== TG 22:6_34:2 ==

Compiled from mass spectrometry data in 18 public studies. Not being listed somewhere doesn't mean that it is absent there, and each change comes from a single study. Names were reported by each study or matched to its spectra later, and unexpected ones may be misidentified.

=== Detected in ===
• blood plasma (Homo sapiens); 4 studies
• liver (Mus musculus); 2 studies
• blood plasma (Mus musculus); 2 studies
• blood serum (Homo sapiens); 1 study
• umbilical cord blood plasma (Homo sapiens); 1 study
• MCF-7 cells (Homo sapiens); 1 study
• T-47D cells (Homo sapiens); 1 study
• feces (Homo sapiens); 1 study
• A549 cells (Homo sapiens); 1 study
• T3M4 cells (Homo sapiens); 1 study
• bone marrow-derived macrophages (Mus musculus); 1 study
• liver tumor (Mus musculus); 1 study
• white adipose tissue (Myotis lucifugus); 1 study
• liver (Rattus norvegicus); 1 study

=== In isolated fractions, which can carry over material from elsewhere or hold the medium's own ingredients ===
• SH-SY5Y cells, endolysosomes (Homo sapiens); 1 study

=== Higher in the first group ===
• doxycycline vs no doxycycline, luciferase construct — human A549 lung cancer cells with doxycycline-inducible NRF2 shRNA and rescue construct — 1.6x (n=4)
• long-chain triglyceride ketogenic diet vs control diet — plasma of mice bearing A375 human melanoma xenografts — 1.5x (n=11)
• LCT-MCT ketogenic diet vs control diet — plasma of mice bearing A375 human melanoma xenografts — 1.9x (n=10)
• long-chain triglyceride ketogenic diet vs control diet — plasma of mice bearing WM3000 human melanoma xenografts — 5.1x (n=12)
• LCT-MCT ketogenic diet vs control diet — plasma of mice bearing WM3000 human melanoma xenografts — 6.4x (n=12); this study has 2 more such comparisons
• streptozotocin-induced diabetes (16 weeks) vs non-diabetic vehicle — blood plasma of adult male FVB/NJ mice — 1.9x (n=6)
• TLR3 ligand (48 h) vs no ligand, both preloaded with acetylated LDL — bone marrow-derived macrophages from male C57BL/6J mice — 5.2x (n=4)
• TLR4 ligand (48 h) vs no ligand, both preloaded with acetylated LDL — bone marrow-derived macrophages from male C57BL/6J mice — 13x (n=4)
• TLR7 ligand (48 h) vs no ligand, both preloaded with acetylated LDL — bone marrow-derived macrophages from male C57BL/6J mice — 9x (n=4)
• TLR9 ligand (48 h) vs no ligand, both preloaded with acetylated LDL — bone marrow-derived macrophages from male C57BL/6J mice — 1.7x (n=4)
• TLR3 ligand (48 h) vs untreated — bone marrow-derived macrophages differentiated in culture from C57BL/6J mice — 18x (n=4)
• TLR4 ligand (48 h) vs untreated — bone marrow-derived macrophages differentiated in culture from C57BL/6J mice — 6.6x (n=4)
• TLR7 ligand (48 h) vs untreated — bone marrow-derived macrophages differentiated in culture from C57BL/6J mice — 3x (n=4)
• interferon-gamma vs untreated — bone marrow-derived macrophages from C57BL/6J mice, wild-type — 2.1x (n=4)
• TLR3 ligand vs untreated — bone marrow-derived macrophages from C57BL/6J mice, wild-type — 7.8x (n=4)
• TLR4 ligand vs untreated — bone marrow-derived macrophages from C57BL/6J mice, wild-type — 3.2x (n=4)
• TLR4 ligand plus interferon-gamma vs untreated — bone marrow-derived macrophages from C57BL/6J mice, wild-type — 15x (n=4); this study has 2 more such comparisons
• high fat diet vs control diet, both PBS injected — liver of adult male C57BL/6N mice — 6.5x (n=4)
• giredestrant (7 days) vs DMSO — human MCF-7 breast cancer cells — 1.5x (n=4)
• giredestrant plus palbociclib (7 days) vs DMSO — human MCF-7 breast cancer cells — 2x (n=4)

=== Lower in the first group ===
• chronic 10% CCl4 vs olive oil control — liver of adult male mice — 1.6x (n=6)